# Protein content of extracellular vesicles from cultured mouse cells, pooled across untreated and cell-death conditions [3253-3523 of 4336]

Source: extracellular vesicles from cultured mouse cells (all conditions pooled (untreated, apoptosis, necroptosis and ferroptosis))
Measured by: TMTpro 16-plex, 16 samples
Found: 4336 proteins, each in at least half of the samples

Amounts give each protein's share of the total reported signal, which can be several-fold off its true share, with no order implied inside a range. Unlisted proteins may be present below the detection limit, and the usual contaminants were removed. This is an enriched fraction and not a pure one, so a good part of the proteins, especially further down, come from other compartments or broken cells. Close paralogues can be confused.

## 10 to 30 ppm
Gene	Description	Annotated in
2200002D01Rik	RIKEN cDNA 2200002D01 gene	
Abi2	Abl interactor 2	cell projection and lamellipodium
Abracl	Costars family protein ABRACL	
Acaa1a/Acaa1b	3-ketoacyl-CoA thiolase A, peroxisomal	peroxisome
Acsl3	Fatty acid CoA ligase Acsl3	mitochondrion and peroxisome
Actr10	Actin-related protein 10	cytoplasm and cytoskeleton
Agrn	Agrin	synapse and cell membrane
Akirin2	Akirin-2	nucleus and cytoplasm
Akr1b7	Aldo-keto reductase family 1 member B7	cytoplasm
Akt1s1	Proline-rich AKT1 substrate 1	cytoplasm and cytosol
Aldh1l2	Mitochondrial 10-formyltetrahydrofolate dehydrogenase	mitochondrion
Aldh3a1	Aldehyde dehydrogenase, dimeric NADP-preferring	cytoplasm
Ankrd44	Serine/threonine-protein phosphatase 6 regulatory ankyrin repeat subunit B	
Anp32b	Acidic leucine-rich nuclear phosphoprotein 32 family member B	nucleus
Anp32e	Acidic leucine-rich nuclear phosphoprotein 32 family member E	cytoplasm and nucleus
Antxr1	Anthrax toxin receptor 1	cell membrane and cell projection
Apeh	Acylamino-acid-releasing enzyme	cytoplasm
Arhgap22	Rho GTPase-activating protein 22	cytoplasm and nucleus
Arhgef11	Rho guanine nucleotide exchange factor 11	
Arl4c	ADP-ribosylation factor-like protein 4C	cell projection and filopodium
Armc1	Armadillo repeat-containing protein 1	cytoplasm and mitochondrion
Arrb2	Beta-arrestin-2	cytoplasm and nucleus
As3mt	Arsenite methyltransferase	cytoplasm and cytosol
Atf1/Creb1	Cyclic AMP-dependent transcription factor ATF-1	nucleus
Atp5mj	ATP synthase F(0) complex subunit j, mitochondrial	mitochondrion
Atp5pf	ATP synthase peripheral stalk subunit F6, mitochondrial	mitochondrion
Bbs2	BBSome complex member BBS2	cell projection and cilium membrane
Bet1l	BET1-like protein	Golgi
Bola2	BolA-like protein 2	cytoplasm and nucleus
Braf	Serine/threonine-protein kinase B-raf	nucleus and cytoplasm
Bub1b	Mitotic checkpoint serine/threonine-protein kinase BUB1 beta	cytoplasm and nucleus
Bud31	Protein BUD31 homolog	nucleus
Cadm4	Cell adhesion molecule 4	membrane
Carhsp1	Calcium-regulated heat stable protein 1	cytoplasm and p-body
Cav2	Caveolin-2	nucleus and cytoplasm
Cbfb	Core-binding factor subunit beta	nucleus
Cd99l2	CD99 antigen-like protein 2	cell membrane and cell junction
Cdc20	Cell division cycle protein 20 homolog	cytoplasm and cytoskeleton
Cdc40	Pre-mRNA-processing factor 17	nucleus
Cdk12/Cdk13	Cyclin-dependent kinase 12	nucleus
Cdk4	Cyclin-dependent kinase 4	cytoplasm and nucleus
Cdkn2aipnl	CDKN2AIP N-terminal-like protein	
Cep250	Centrosome-associated protein CEP250	cytoplasm and perinuclear region
Cep85	Centrosomal protein of 85 kDa	cytoplasm and cytoskeleton
Chchd3	MICOS complex subunit Mic19	mitochondrion and cytoplasm
Clcn7	H(+)/Cl(-) exchange transporter 7	lysosome
Clns1a	Methylosome subunit pICln	cytoplasm and cytosol
Cnot6l	CCR4-NOT transcription complex subunit 6-like	cytoplasm and nucleus
Cnp	2',3'-cyclic-nucleotide 3'-phosphodiesterase	membrane and melanosome
Col4a1	Collagen alpha-1(IV) chain	secreted and extracellular space
Commd1	COMM domain-containing protein 1	nucleus and cytoplasm
Commd10	COMM domain-containing protein 10	cytoplasm and nucleus
Cox5a	Cytochrome c oxidase subunit 5A, mitochondrial	mitochondrion
Cox5b	Cytochrome c oxidase subunit 5B, mitochondrial	mitochondrion
Crip1	Cysteine-rich protein 1	
Ctc1	CST complex subunit CTC1	nucleus and chromosome
Ctnnbl1	Beta-catenin-like protein 1	nucleus
Ctu2	Cytoplasmic tRNA 2-thiolation protein 2	cytoplasm
Dcaf13	DDB1- and CUL4-associated factor 13	nucleus and nucleolus
Ddx10	Probable ATP-dependent RNA helicase DDX10	cytoplasm and nucleus
Ddx49	Probable ATP-dependent RNA helicase DDX49	nucleus and nucleolus
Dennd4b	DENN domain-containing protein 4B	Golgi
Dera	Deoxyribose-phosphate aldolase	cytoplasm and cytoplasmic granule
Dhps	Deoxyhypusine synthase	
Dido1	Death-inducer obliterator 1	cytoplasm and nucleus
Dnase1l1	Deoxyribonuclease-1-like 1	endoplasmic reticulum
Dok1	Docking protein 1	cytoplasm and nucleus
Dph6	Diphthine--ammonia ligase	
Dtx4	E3 ubiquitin-protein ligase DTX4	cytoplasm
Eipr1	EARP and GARP complex-interacting protein 1	Golgi
Emc2	ER membrane protein complex subunit 2	endoplasmic reticulum
Enoph1	Enolase-phosphatase E1	cytoplasm and nucleus
Epdr1	Mammalian ependymin-related protein 1	lysosome and secreted
Epn3	Epsin-3	cytoplasm and cell cortex
Esf1	ESF1 homolog	nucleus and nucleolus
Exosc2	Exosome complex component RRP4	cytoplasm and nucleus
F2r	Proteinase-activated receptor 1	cell membrane
Fanci	Fanconi anemia group I protein homolog	nucleus and cytoplasm
Fbxl18	F-box and leucine-rich repeat protein 18	
Fbxo21	F-box only protein 21	
Fdxr	NADPH:adrenodoxin oxidoreductase, mitochondrial	mitochondrion
Fgd1	FYVE, RhoGEF and PH domain-containing protein 1	cytoplasm and cell projection
Fhip2a	FHF complex subunit HOOK interacting protein 2A	
Fip1l1	Pre-mRNA 3'-end-processing factor FIP1	nucleus
Fntb	Protein farnesyltransferase subunit beta	
Gale	UDP-glucose 4-epimerase	
Glod4	Glyoxalase domain-containing protein 4	mitochondrion
Golga1	Golgin subfamily A member 1	Golgi and cytoplasmic vesicle
Golph3l	Golgi phosphoprotein 3-like	Golgi
Gpr141	Probable G-protein coupled receptor 141	cell membrane
Grhpr	Glyoxylate reductase/hydroxypyruvate reductase	
Gtf2f1	General transcription factor IIF subunit 1	nucleus
Gtse1	G2 and S phase-expressed protein 1	cytoplasm and cytoskeleton
Haus1	HAUS augmin-like complex subunit 1	cytoplasm and cytoskeleton
Haus3	HAUS augmin-like complex subunit 3	cytoplasm and cytoskeleton
Haus5	HAUS augmin-like complex subunit 5	cytoplasm and cytoskeleton
Hccs	Holocytochrome c-type synthase	mitochondrion and membrane
Heatr6	HEAT repeat-containing protein 6	
Hells	Lymphocyte-specific helicase	nucleus
Hemk2	Methyltransferase HEMK2	nucleus
Hmbs	Porphobilinogen deaminase	cytoplasm and cytosol
Hmgb2	High mobility group protein B2	nucleus and chromosome
Hook2	Protein Hook homolog 2	cytoplasm and cytoskeleton
Ifi203	Interferon-activable protein 203	nucleus
Ifi30	Gamma-interferon-inducible lysosomal thiol reductase	secreted and lysosome
Ifi35	Interferon-induced 35 kDa protein homolog	cytoplasm and nucleus
Ift80	Intraflagellar transport protein 80 homolog	cytoplasm and cytoskeleton
Il17ra	Interleukin-17 receptor A	cell membrane
Imp3	U3 small nucleolar ribonucleoprotein protein IMP3	nucleus and nucleolus
Inpp5f	Phosphatidylinositide phosphatase SAC2	membrane and clathrin-coated pit
Ints12	Integrator complex subunit 12	nucleus
Ints14	Integrator complex subunit 14	nucleus
Ints7	Integrator complex subunit 7	nucleus and chromosome
Ints8	Integrator complex subunit 8	nucleus and chromosome
Irs2	Insulin receptor substrate 2	cytoplasm and cytosol
Isy1	Pre-mRNA-splicing factor ISY1 homolog	nucleus
Itgb3	Integrin beta-3	cell membrane and cell projection
Itpa	Inosine triphosphate pyrophosphatase	cytoplasm
Katnal1	Katanin p60 ATPase-containing subunit A-like 1	cytoplasm and cytoskeleton
Kcnh2	Voltage-gated inwardly rectifying potassium channel KCNH2	cell membrane
Kdm3b	Lysine-specific demethylase 3B	nucleus
Kdm4a	Lysine-specific demethylase 4A	nucleus
Kif13b	Kinesin family member 13B	
Kif20a	Kinesin-like protein KIF20A	Golgi and cytoplasm
Llph	Protein LLP homolog	nucleus and nucleolus
Lmtk2	Serine/threonine-protein kinase LMTK2	membrane
Lpp	Lipoma-preferred partner homolog	nucleus and cytoplasm
Lrpprc	Leucine-rich PPR motif-containing protein, mitochondrial	mitochondrion and nucleus
Lrrc1	Leucine-rich repeat-containing protein 1	cytoplasm and membrane
Lrsam1	E3 ubiquitin-protein ligase LRSAM1	cytoplasm
Lsm3	U6 snRNA-associated Sm-like protein LSm3	nucleus
Lztfl1	Leucine zipper transcription factor-like protein 1	cytoplasm
Madd	MAP kinase-activating death domain protein	cell membrane and cytoplasm
Mapk9	Mitogen-activated protein kinase 9	cytoplasm and nucleus
Mcoln1	Mucolipin-1	late endosome membrane and lysosome
Med16	Mediator of RNA polymerase II transcription subunit 16	nucleus
Med4	Mediator of RNA polymerase II transcription subunit 4	nucleus
Mlh1	DNA mismatch repair protein Mlh1	nucleus and chromosome
Mon1b	Vacuolar fusion protein MON1 homolog B	
Morc2a/Morc2b	ATPase MORC2A	nucleus and cytoplasm
Mrps23	Small ribosomal subunit protein mS23	mitochondrion
Msra	Mitochondrial peptide methionine sulfoxide reductase	mitochondrion and cytoplasm
Mtfr1l	Mitochondrial fission regulator 1-like	mitochondrion
Myo1g	Unconventional myosin-Ig	cell membrane and cell projection
Myo6	Unconventional myosin-VI	Golgi and nucleus
Napepld	N-acyl-phosphatidylethanolamine-hydrolyzing phospholipase D	Golgi and early endosome membrane
Nbas	Neuroblastoma amplified sequence	
Ncbp3	Nuclear cap-binding protein subunit 3	nucleus and cytoplasm
Nck1	SH2/SH3 adapter protein Nck1	cytoplasm and endoplasmic reticulum
Ndfip2	NEDD4 family-interacting protein 2	endosome membrane and Golgi
Ndst1	Bifunctional heparan sulfate N-deacetylase/N-sulfotransferase 1	Golgi
Ndufv2	NADH dehydrogenase [ubiquinone] flavoprotein 2, mitochondrial	mitochondrion
Ngly1	Peptide-N(4)-(N-acetyl-beta-glucosaminyl)asparagine amidase	cytoplasm
Nol11	Nucleolar protein 11	nucleus and nucleolus
Nova1	RNA-binding protein Nova-1	nucleus
Nrdc	Nardilysin	mitochondrion and cell projection
Nsa2	Ribosome biogenesis protein NSA2 homolog	nucleus and nucleolus
Ntmt1	N-terminal Xaa-Pro-Lys N-methyltransferase 1	nucleus
Nubp1	Cytosolic Fe-S cluster assembly factor NUBP1	cytoplasm and nucleus
Nubp2	Cytosolic Fe-S cluster assembly factor NUBP2	nucleus and cytoplasm
Nudt4/Nudt11/Nudt10	Diphosphoinositol polyphosphate phosphohydrolase 2	cytoplasm
Nup133	Nuclear pore complex protein Nup133	nucleus and nuclear pore complex
Nup188	Nucleoporin NUP188	nucleus and nuclear pore complex
Nup85	Nuclear pore complex protein Nup85	nucleus and nuclear pore complex
Orc4	Origin recognition complex subunit 4	nucleus
Osgep	tRNA N6-adenosine threonylcarbamoyltransferase	cytoplasm and nucleus
Pacs1	Phosphofurin acidic cluster sorting protein 1	Golgi
Pacs2	Phosphofurin acidic cluster sorting protein 2	endoplasmic reticulum and mitochondrion
Pafah1b2	Platelet-activating factor acetylhydrolase IB subunit alpha2	cytoplasm
Pam	Peptidyl-glycine alpha-amidating monooxygenase	cytoplasmic vesicle and secretory vesicle membrane
Papolb/Papolg/Papola	Poly(A) polymerase beta	cytoplasm and nucleus
Parn	Poly(A)-specific ribonuclease PARN	nucleus and cytoplasm
Parp12	Protein mono-ADP-ribosyltransferase PARP12	nucleus and Golgi
Phlda3	Pleckstrin homology-like domain family A member 3	cytoplasm and membrane
Pkn1	Serine/threonine-protein kinase N1	cytoplasm and nucleus
Pkp4	Plakophilin-4	cell junction and desmosome
Plek	Pleckstrin	
Pmpcb	Mitochondrial-processing peptidase subunit beta	mitochondrion
Pole2	DNA polymerase epsilon subunit 2	nucleus
Polr2l	DNA-directed RNA polymerases I, II, and III subunit RPABC5	nucleus and nucleolus
Pop4	Ribonuclease P protein subunit p29	nucleus and nucleolus
Preb	Guanine nucleotide-exchange factor SEC12	endoplasmic reticulum and nucleus
Prim2	DNA primase large subunit	
Psmb8	Proteasome subunit beta type-8	cytoplasm and nucleus
Psmd10	26S proteasome non-ATPase regulatory subunit 10	cytoplasm and nucleus
Ptpn9	Tyrosine-protein phosphatase non-receptor type 9	cytoplasm
Q3U6N9	UPF0488 protein C8orf33 homolog	
Q8C3W1	Uncharacterized protein C1orf198 homolog	cytoplasm
Q8C708	Transmembrane protein C16orf54 homolog	membrane
Qrich1	Transcriptional regulator QRICH1	nucleus and cytoplasm
Rab17	Ras-related protein Rab-17	recycling endosome membrane and melanosome
Rab3gap1	Rab3 GTPase-activating protein catalytic subunit	cytoplasm and endoplasmic reticulum
Racgap1	Rac GTPase-activating protein 1	nucleus and cytoplasm
Rad21	Double-strand-break repair protein rad21 homolog	nucleus and chromosome
Raf1	RAF proto-oncogene serine/threonine-protein kinase	cytoplasm and cell membrane
Rbfox1/Rbfox2/Rbfox3	RNA binding protein fox-1 homolog 1	nucleus and cytoplasm
Rcn1	Reticulocalbin-1	endoplasmic reticulum
Rer1	Protein RER1	Golgi
Rin1	Ras and Rab interactor 1	cytoplasm and membrane
Rpn2	Dolichyl-diphosphooligosaccharide--protein glycosyltransferase subunit 2	endoplasmic reticulum
Rpp40	Ribonuclease P protein subunit p40	nucleus and nucleolus
Rprd1b	Regulation of nuclear pre-mRNA domain-containing protein 1B	nucleus
Rprd2	Regulation of nuclear pre-mRNA domain-containing protein 2	
Rps6kb1	Ribosomal protein S6 kinase beta-1	cytoplasm and synapse
Rtn3	Reticulon-3	endoplasmic reticulum and Golgi
Rttn	Rotatin	cytoplasm and cytoskeleton
Sap130	Histone deacetylase complex subunit SAP130	nucleus
Sap30	Histone deacetylase complex subunit SAP30	nucleus
Sarnp	SAP domain-containing ribonucleoprotein	nucleus
Sdcbp2	Syntenin-2	cytoplasm and nucleus
Sec11a	Signal peptidase complex catalytic subunit SEC11A	endoplasmic reticulum
Sema4c	Semaphorin-4C	postsynaptic density membrane and cytoplasmic vesicle
Serpinb1a	Leukocyte elastase inhibitor A	secreted and cytoplasm
Set	Protein SET	cytoplasm and cytosol
Setd1a	Histone-lysine N-methyltransferase SETD1A	nucleus and chromosome
Sf3b4	Splicing factor 3B subunit 4	nucleus
Sf3b5	Splicing factor 3B subunit 5	nucleus
Sh3glb2	Endophilin-B2	cytoplasm
Sik3	Serine/threonine-protein kinase SIK3	cytoplasm
Sipa1l1	Signal-induced proliferation-associated 1-like protein 1	cytoplasm and cytoskeleton
Slc39a6	Zinc transporter ZIP6	cell membrane and cell projection
Slc9a6	Sodium/hydrogen exchanger 6	endosome membrane and recycling endosome membrane
Smndc1	Survival of motor neuron-related-splicing factor 30	nucleus and cajal body
Snap47	Synaptosomal-associated protein 47	endomembrane system and cytoplasm
Snapin	SNARE-associated protein Snapin	membrane and cytoplasm
Snx21	Sorting nexin-21	cytoplasmic vesicle membrane and early endosome membrane
Spn	Leukosialin	membrane and cell projection
Spryd3	SPRY domain containing 3	
Sptan1	Spectrin alpha chain, non-erythrocytic 1	cytoplasm and cytoskeleton
Stk16	Serine/threonine-protein kinase 16	cytoplasm and perinuclear region
Stx16	Syntaxin-16	Golgi
Supt6h	Transcription elongation factor SPT6	nucleus
Suz12	Polycomb protein Suz12	nucleus and chromosome
Sympk	Symplekin	cytoplasm and cytoskeleton
Tapbp	Tapasin	endoplasmic reticulum
Timm8b	Mitochondrial import inner membrane translocase subunit Tim8 B	mitochondrion
Tmem192	Transmembrane protein 192	lysosome and late endosome
Tmx3	Protein disulfide-isomerase TMX3	endoplasmic reticulum
Tox4/Tox3	TOX high mobility group box family member 4	nucleus and chromosome
Tpm3	Tropomyosin alpha-3 chain	cytoplasm and cytoskeleton
Trmt10c	tRNA methyltransferase 10 homolog C	mitochondrion
Trrap	Transformation/transcription domain-associated protein	nucleus
Tsc1	Hamartin	lysosome and cytoplasm
Tsc2	Tuberin	lysosome and cytoplasm
Tsc22d2/Tsc22d3/Tsc22d1	TSC22 domain family protein 2	
Tsnax	Translin-associated protein X	cytoplasm and perinuclear region
Tsr2	Pre-rRNA-processing protein TSR2 homolog	
Ttk	Dual specificity protein kinase TTK	
Tubb1	Tubulin beta-1 chain	cytoplasm and cytoskeleton
Tut7	Terminal uridylyltransferase 7	cytoplasm
Ube2e1/Ube2e2/Ube2e3	Ubiquitin-conjugating enzyme E2 E1	nucleus
Ubfd1	Ubiquitin domain-containing protein UBFD1	
Ubl4a	Ubiquitin-like protein 4A	cytoplasm and cytosol
Ubqln1	Ubiquilin-1	nucleus and cytoplasm
Ufl1	E3 UFM1-protein ligase 1	endoplasmic reticulum and cytoplasm
Ufsp2	Ufm1-specific protease 2	endoplasmic reticulum and cytoplasm
Usp39	Ubiquitin carboxyl-terminal hydrolase 39	nucleus
Usp40	Ubiquitin carboxyl-terminal hydrolase 40	
Vnn1	Pantetheinase	cell membrane
Vrk3	Serine/threonine-protein kinase VRK3	nucleus and cytoplasm
Wdr73	Integrator complex assembly factor WDR73	cytoplasm and cytoskeleton
Wdr75	WD repeat-containing protein 75	nucleus and nucleolus
Wwc2	Protein WWC2	cytoplasm and cytosol
Xrcc6	X-ray repair cross-complementing protein 6	nucleus and chromosome
Ythdc1	YTH domain-containing protein 1	nucleus
Zfand2b	AN1-type zinc finger protein 2B	endoplasmic reticulum
Zfyve26	Zinc finger FYVE domain-containing protein 26	cytoplasm and cytoskeleton
Zmat2	Zinc finger matrin-type protein 2	nucleus
Znf330	Zinc finger protein 330	nucleus and nucleolus
Zpr1	Zinc finger protein ZPR1	nucleus and cytoplasm
Zzef1	Zinc finger ZZ-type and EF-hand domain-containing protein 1	